Title: Mthfd2 – methenyltetrahydrofolate cyclohydrolase in Cricetulus griseus

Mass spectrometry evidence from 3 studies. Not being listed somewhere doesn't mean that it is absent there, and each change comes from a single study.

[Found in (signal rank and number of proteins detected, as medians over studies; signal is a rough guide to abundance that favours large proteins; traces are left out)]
- CHO-K1GS cells; rank 320 of 4700 (1 study)
- CHO-K1 cells; rank 1200 of 4400 (3 studies, 690 to 1400)

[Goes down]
- stationary phase (168 h) vs exponential growth phase (96 h), in non-antibody-producing CHO-K1GS cells grown in shake-flask culture: 1.6× (n=4)